PUM3 (Pumilio RNA binding family member 3), Sus scrofa

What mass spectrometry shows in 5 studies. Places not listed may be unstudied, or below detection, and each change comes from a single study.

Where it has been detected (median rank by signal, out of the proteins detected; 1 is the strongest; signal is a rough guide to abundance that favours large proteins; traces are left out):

anterior pituitary cells: #1900 of 6400 (1 study)
pancreatic ductal organoids: #2400 of 8300 (1 study)
granulosa cells: #1800 of 3100 (1 study)
pancreas: #3400 of 6500 (2 studies, 3300 to 3600)